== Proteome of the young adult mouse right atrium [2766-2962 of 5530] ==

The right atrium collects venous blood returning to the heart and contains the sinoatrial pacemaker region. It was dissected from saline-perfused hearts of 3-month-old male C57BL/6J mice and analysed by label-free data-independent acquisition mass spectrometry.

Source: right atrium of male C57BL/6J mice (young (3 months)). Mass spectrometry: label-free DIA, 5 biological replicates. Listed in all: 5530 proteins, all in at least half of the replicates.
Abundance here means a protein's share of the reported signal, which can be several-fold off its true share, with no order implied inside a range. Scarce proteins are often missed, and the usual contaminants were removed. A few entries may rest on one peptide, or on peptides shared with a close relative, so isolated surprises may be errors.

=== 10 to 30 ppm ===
Gene name	Accession	Protein
Aamdc	Q8R0P4	Mth938 domain-containing protein
Abca9	Q8K449	ATP-binding cassette sub-family A member 9
Abcf3	Q8K268	ATP-binding cassette sub-family F member 3
Adss2	P46664	Adenylosuccinate synthetase isozyme 2
Aif1	O70200	Allograft inflammatory factor 1
Aldh18a1	Q9Z110	Delta-1-pyrroline-5-carboxylate synthase
Aldh1l1	Q8R0Y6	Cytosolic 10-formyltetrahydrofolate dehydrogenase
Alox12	P39655	Polyunsaturated fatty acid lipoxygenase ALOX12
Alox5	P48999	Polyunsaturated fatty acid 5-lipoxygenase
Angptl2	Q9R045	Angiopoietin-related protein 2
Ankrd17	Q99NH0	Ankyrin repeat domain-containing protein 17
Arhgef1	Q61210	Rho guanine nucleotide exchange factor 1
Arhgef15	Q5FWH6	Rho guanine nucleotide exchange factor 15
Arih2	Q9Z1K6	E3 ubiquitin-protein ligase ARIH2
Art1	Q60935	GPI-linked NAD(P)(+)--arginine ADP-ribosyltransferase 1
Ate1	Q9Z2A5	Arginyl-tRNA--protein transferase 1
Atp13a1	Q9EPE9	Endoplasmic reticulum transmembrane helix translocase
Atp8a1	P70704	Phospholipid-transporting ATPase IA
Bacc1	Q9DCT6	BPTF-associated chromatin complex component 1
Bcas3	Q8CCN5	BCAS3 microtubule associated cell migration factor
Bin1	O08539	Myc box-dependent-interacting protein 1
Birc6	O88738	Dual E2 ubiquitin-conjugating enzyme/E3 ubiquitin-protein ligase BIRC6
Brcc3dc	Q7M757	Lys-63-specific deubiquitinase BRCC36-like
Bst1	Q64277	ADP-ribosyl cyclase/cyclic ADP-ribose hydrolase 2
C1qa	P98086	Complement C1q subcomponent subunit A
Cars1	Q9ER72	Cysteine--tRNA ligase, cytoplasmic
Cbx3	P23198	Chromobox protein homolog 3
Cdkn1b	P46414	Cyclin-dependent kinase inhibitor 1B
Cfap20	Q8BTU1	Cilia- and flagella-associated protein 20
Chad	O55226	Chondroadherin
Ciao3	Q7TMW6	Cytosolic iron-sulfur assembly component 3
Clcn7	O70496	H(+)/Cl(-) exchange transporter 7
Col2a1	P28481	Collagen alpha-1(II) chain
Col4a4	Q9QZR9	Collagen alpha-4(IV) chain
Commd5	Q8R395	COMM domain-containing protein 5
Cpsf4	Q8BQZ5	Cleavage and polyadenylation specificity factor subunit 4
Crtap	Q9CYD3	Cartilage-associated protein
Csde1	Q91W50	Cold shock domain-containing protein E1
Ctsa	P16675	Lysosomal protective protein
Cyct	P00015	Cytochrome c, testis-specific
D2hgdh	Q8CIM3	D-2-hydroxyglutarate dehydrogenase, mitochondrial
Dad1	P61804	Dolichyl-diphosphooligosaccharide--protein glycosyltransferase subunit DAD1
Dazap1	Q9JII5	DAZ-associated protein 1
Dis3l2	Q8CI75	DIS3-like exonuclease 2
Dnaja1	P63037	DnaJ homolog subfamily A member 1
Dnajc7	Q9QYI3	DnaJ homolog subfamily C member 7
Dusp28	Q8BTR5	Dual specificity phosphatase 28
E0CYV9	E0CYV9	Uncharacterized protein C4orf54 homolog
Eea1	Q8BL66	Early endosome antigen 1
Ehhadh	Q9DBM2	Peroxisomal bifunctional enzyme
Eif2b4	Q61749	Translation initiation factor eIF2B subunit delta
Eif4g3	Q80XI3	Eukaryotic translation initiation factor 4 gamma 3
Elac2	Q80Y81	Zinc phosphodiesterase ELAC protein 2
Emc8	O70378	ER membrane protein complex subunit 8
Emilin2	Q8K482	EMILIN-2
Engase	Q8BX80	Cytosolic endo-beta-N-acetylglucosaminidase
Enoph1	Q8BGB7	Enolase-phosphatase E1
Enpep	P16406	Glutamyl aminopeptidase
Epb41l3	Q9WV92	Band 4.1-like protein 3
Exoc1	Q8R3S6	Exocyst complex component 1
Exoc4	O35382	Exocyst complex component 4
Exog	Q8C163	Nuclease EXOG, mitochondrial
Fau	P62862	Ubiquitin-like FUBI-ribosomal protein eS30 fusion protein
Fbxl20	Q9CZV8	F-box/LRR-repeat protein 20
Fkbp8	O35465	Peptidyl-prolyl cis-trans isomerase FKBP8
Fuca1	Q99LJ1	Tissue alpha-L-fucosidase
Gfod1	Q3UHD2	Glucose-fructose oxidoreductase domain-containing protein 1
Gga1	Q8R0H9	ADP-ribosylation factor-binding protein GGA1
Ggps1	Q9WTN0	Geranylgeranyl pyrophosphate synthase
Ghdc	Q99J23	GH3 domain-containing protein
Glyr1	Q922P9	Cytokine-like nuclear factor N-PAC
Gna12	P27600	Guanine nucleotide-binding protein subunit alpha-12
Golga2	Q921M4	Golgin subfamily A member 2
Golph3	Q9CRA5	Golgi phosphoprotein 3
Gpaa1	Q9WTK3	GPI-anchor transamidase component GPAA1
Hdhd5	Q91WM2	Haloacid dehalogenase-like hydrolase domain-containing 5
Hectd3	Q3U487	E3 ubiquitin-protein ligase HECTD3
Hmox2	O70252	Heme oxygenase 2
Hspb8	Q9JK92	Heat shock protein beta-8
Icam1	P13597	Intercellular adhesion molecule 1
Itih3	Q61704	Inter-alpha-trypsin inhibitor heavy chain H3
Itsn1	Q9Z0R4	Intersectin-1
Kctd12	Q6WVG3	BTB/POZ domain-containing protein KCTD12
Lrrc17	Q9CXD9	Leucine-rich repeat-containing protein 17
Lrrc2	Q8VDB8	Leucine-rich repeat-containing protein 2
Lrrc8a	Q80WG5	Volume-regulated anion channel subunit LRRC8A
Lsm4	Q9QXA5	U6 snRNA-associated Sm-like protein LSm4
Luc7l3	Q5SUF2	Luc7-like protein 3
Mbl2	P41317	Mannose-binding protein C
Metap2	O08663	Methionine aminopeptidase 2
Micall1	Q8BGT6	MICAL-like protein 1
Mmgt1	Q8K273	ER membrane protein complex subunit 5
Mob4	Q6PEB6	MOB-like protein phocein
Mtrex	Q9CZU3	Exosome RNA helicase MTR4
Myd88	P22366	Myeloid differentiation primary response protein MyD88
Naa35	Q6PHQ8	N-alpha-acetyltransferase 35, NatC auxiliary subunit
Nars2	Q8BGV0	Asparaginyl-tRNA synthetase
Ncbp1	Q3UYV9	Nuclear cap-binding protein subunit 1
Nfix	P70257	Nuclear factor 1 X-type
Nfkb2	Q9WTK5	Nuclear factor NF-kappa-B p100 subunit
Nipsnap3b	Q9CQE1	Protein NipSnap homolog 3B
Nsfl1c	Q9CZ44	NSFL1 cofactor p47
Nub1	P54729	NEDD8 ultimate buster 1
Oard1	Q8R5F3	ADP-ribose glycohydrolase OARD1
Pcid2	Q8BFV2	PCI domain-containing protein 2
Pdcd4	Q61823	Programmed cell death protein 4
Pgm2l1	Q8CAA7	Glucose 1,6-bisphosphate synthase
Pla2g4a	P47713	Cytosolic phospholipase A2
Plod3	Q9R0E1	Multifunctional procollagen lysine hydroxylase and glycosyltransferase LH3
Polr2b	Q8CFI7	DNA-directed RNA polymerase II subunit RPB2
Pon1	P52430	Serum paraoxonase/arylesterase 1
Ppa2	Q91VM9	Inorganic pyrophosphatase 2, mitochondrial
Ppie	Q9QZH3	Peptidyl-prolyl cis-trans isomerase E
Ppl	Q9R269	Periplakin
Prkca	P20444	Protein kinase C alpha type
Prpf31	Q8CCF0	U4/U6 small nuclear ribonucleoprotein Prp31
Prpf4	Q9DAW6	U4/U6 small nuclear ribonucleoprotein Prp4
Prrc1	Q3UPH1	Protein PRRC1
Psmb1	O09061	Proteasome subunit beta type-1
Ptcd2	Q8R3K3	Pentatricopeptide repeat-containing protein 2, mitochondrial
Ptpn1	P35821	Tyrosine-protein phosphatase non-receptor type 1
Pus1	Q9WU56	Pseudouridylate synthase 1 homolog
Pygl	Q9ET01	Glycogen phosphorylase, liver form
Rab24	P35290	Ras-related protein Rab-24
Rab34	Q64008	Ras-related protein Rab-34
Rab35	Q6PHN9	Ras-related protein Rab-35
Rab3gap1	Q80UJ7	Rab3 GTPase-activating protein catalytic subunit
Rab3gap2	Q8BMG7	Rab3 GTPase-activating protein non-catalytic subunit
Rab9a	Q9R0M6	Ras-related protein Rab-9A
Rhob	P62746	Rho-related GTP-binding protein RhoB
Ric8a	Q3TIR3	Chaperone Ric-8A
Rpa2	Q62193	Replication protein A 32 kDa subunit
Rps6kb2	Q9Z1M4	Ribosomal protein S6 kinase beta-2
Rptor	Q8K4Q0	Regulatory-associated protein of mTOR
Sdhaf3	Q8BQU3	Succinate dehydrogenase assembly factor 3, mitochondrial
Selenot	P62342	Thioredoxin reductase-like selenoprotein T
Serf1/Serf2	O88892	Small EDRK-rich factor 1
Serinc3	Q9QZI9	Serine incorporator 3
Sf3a1	Q8K4Z5	Splicing factor 3A subunit 1
Sh3kbp1	Q8R550	SH3 domain-containing kinase-binding protein 1
Skic3	F8VPK0	Superkiller complex protein 3
Slain2	Q8CI08	SLAIN motif-containing protein 2
Slc12a2	P55012	Solute carrier family 12 member 2
Slc25a33	Q3TZX3	Solute carrier family 25 member 33
Slc9a6	A1L3P4	Sodium/hydrogen exchanger 6
Smim20	D3Z7Q2	Small integral membrane protein 20
Smoc1	Q8BLY1	SPARC-related modular calcium-binding protein 1
Snapin	Q9Z266	SNARE-associated protein Snapin
Sntb1	Q99L88	Beta-1-syntrophin
Snx9	Q91VH2	Sorting nexin-9
Srm	Q64674	Spermidine synthase
Srprb	P47758	Signal recognition particle receptor subunit beta
Stab1	Q8R4Y4	Stabilin-1
Stau1	Q9Z108	Double-stranded RNA-binding protein Staufen homolog 1
Stbd1	Q8C7E7	Starch-binding domain-containing protein 1
Strip2	Q8C9H6	Striatin-interacting proteins 2
Sun1	Q9D666	SUN domain-containing protein 1
Supt5h	O55201	Transcription elongation factor SPT5
Synj1	Q8CHC4	Synaptojanin-1
Synm	Q70IV5	Synemin
Tacc2	Q9JJG0	Transforming acidic coiled-coil-containing protein 2
Tafazzin	Q91WF0	Tafazzin
Tapt1	Q4VBD2	Transmembrane anterior posterior transformation protein 1
Tbc1d17	Q8BYH7	TBC1 domain family member 17
Tbc1d5	Q80XQ2	TBC1 domain family member 5
Tbce	Q8CIV8	Tubulin-specific chaperone E
Tcerg1	Q8CGF7	Transcription elongation regulator 1
Tmem161a	Q8VCA6	Transmembrane protein 161A
Tmem230	Q8CIB6	Transmembrane protein 230
Tmem30a	Q8VEK0	Cell cycle control protein 50A
Tom1l1	Q923U0	TOM1-like protein 1
Tomm5	B1AXP6	Mitochondrial import receptor subunit TOM5 homolog
Tpm4	Q6IRU2	Tropomyosin alpha-4 chain
Tpr	F6ZDS4	Nucleoprotein TPR
Trappc1	Q5NCF2	Trafficking protein particle complex subunit 1
Trappc11	B2RXC1	Trafficking protein particle complex subunit 11
Trappc4	Q9ES56	Trafficking protein particle complex subunit 4
Trim3	Q9R1R2	Tripartite motif-containing protein 3
Trim32	Q8CH72	E3 ubiquitin-protein ligase TRIM32
Trim54	Q9ERP3	Tripartite motif-containing protein 54
Tsn	Q62348	Translin
Ttc7b	E9Q6P5	Tetratricopeptide repeat protein 7B
Txndc12	Q9CQU0	Thioredoxin domain-containing protein 12
U2surp	Q6NV83	U2 snRNP-associated SURP motif-containing protein
Ube2e1/Ube2e3/Ube2e2	P52482	Ubiquitin-conjugating enzyme E2 E1
Ubr3	Q5U430	E3 ubiquitin-protein ligase UBR3
Unc119b	Q8C4B4	Protein unc-119 homolog B
Unc45a	Q99KD5	Protein unc-45 homolog A
Usp24	B1AY13	Ubiquitin carboxyl-terminal hydrolase 24
Usp39	Q3TIX9	Ubiquitin carboxyl-terminal hydrolase 39
Usp47	Q8BY87	Ubiquitin carboxyl-terminal hydrolase 47
Vamp2	P63044	Vesicle-associated membrane protein 2
Vasp	P70460	Vasodilator-stimulated phosphoprotein
Vps35l	Q8BWQ6	VPS35 endosomal protein-sorting factor-like
Wdr44	Q6NVE8	WD repeat-containing protein 44
Zfand1	Q8BFR6	AN1-type zinc finger protein 1
Zfand6	Q9DCH6	AN1-type zinc finger protein 6